# Mus musculus Cdk5rap1, Mitochondrial tRNA methylthiotransferase CDK5RAP1

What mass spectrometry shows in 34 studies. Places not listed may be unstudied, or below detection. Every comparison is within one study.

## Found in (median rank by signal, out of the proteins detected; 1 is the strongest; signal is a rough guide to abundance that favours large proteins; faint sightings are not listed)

hepatoma cells — rank 2600 of 8600 (1 study)
Neuro-2a cells — rank 2500 of 7200 (2 studies, 1700 to 3200)
NIH-3T3 cells — rank 2600 of 5700 (1 study)
MIN6 cells — rank 3800 of 8300 (1 study)
CGR8 cells — rank 3400 of 6000 (1 study)
embryonic stem cells — rank 3500 of 6100 (6 studies, 1800 to 4500)
hepatocytes — rank 4400 of 7100 (2 studies, 3900 to 4900)
CD8+ T cells — rank 4600 of 7700 (4 studies, 3600 to 5400)
pluripotent stem cells — rank 4800 of 7000 (1 study)
spermatocytes — rank 4900 of 7000 (1 study)
IMG microglial cells — rank 5100 of 7300 (1 study)
kidney — rank 6400 of 11000 (1 study)
glomeruli — rank 6300 of 9700 (1 study)

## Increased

primary B cells from mouse lymph nodes | activated vs naive | 6.7-fold (n=3)
CD19+ B cells sorted from lymph nodes of adult C57BL/6 mice | LPS and IL-4 (24 h) vs naive | 2.2-fold (n=3)
splenic CD23+ B cells from mice, purified and stimulated in vitro | TLR9 ligand added vs none, in Rock1 knockout B cells stimulated with anti-IgM and anti-CD40 | 1.3-fold (n=4)
B cells purified from lymph nodes of adult C57BL/6 mice | anti-CD40 (40 h) vs naive | 6.5-fold (n=3)
B cells purified from lymph nodes of adult C57BL/6 mice | anti-CD40 + IL-4 (40 h) vs naive | 24-fold (n=3)
B cells purified from lymph nodes of adult C57BL/6 mice | anti-IgM (40 h) vs naive | 10-fold (n=3)
B cells purified from lymph nodes of adult C57BL/6 mice | anti-IgM + anti-CD40 (40 h) vs naive | 17-fold (n=3); this study has 2 more such comparisons
mouse embryonic fibroblasts and early iPSC colonies during reprogramming with Yamanaka factors | CYLD-deficient vs wild-type, day 4 of reprogramming | 2.1-fold (n=3)
ultrapure mitochondria isolated from hearts of 17-week-old mice | Ssbp1 knockout vs control | 2-fold (n=5)

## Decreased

cultured Kras-driven mouse cancer cells (PMXS vector control line) | 24 h starvation vs untreated | 1.4-fold (n=3)
EpCAM+ colonic epithelial cells sorted from distal colon of C57BL/6 mice | C. rodentium-attached vs non-attached cells, wild-type infection at 6 dpi | 1.5-fold (n=3)
EpCAM+ colonic epithelial cells sorted from distal colon of C57BL/6 mice | C. rodentium-attached vs non-attached cells, CRM12 infection at 6 dpi | 1.3-fold (n=3)
in vitro activated cytotoxic T lymphocytes from mouse, maintained in IL-2 | Usp30 knockout vs wild type, IL-2 maintained | 3.4-fold (n=4)
in vitro activated cytotoxic T lymphocytes from mouse, maintained in IL-2 | Usp30 knockout vs wild type, both restimulated with anti-CD3 for 4.5 h | 2-fold (n=4)
mouse embryonic fibroblast (MEF) cells | osmotic stress (sucrose 450 mosm/L, 24 h) vs control medium, both Bpgm knockdown | 1.6-fold (n=5)
mouse MH22a hepatoma cells | tirapazamine-resistant subline (kept in 5 µM tirapazamine) vs parental line | 1.5-fold (n=3)
oocytes isolated from mouse ovaries | postnatal day 5 vs day 2 | 2-fold (n=6)
spleen of C57BL/6J mice | 4 weeks vs 1 week of age | 2.6-fold (n=10)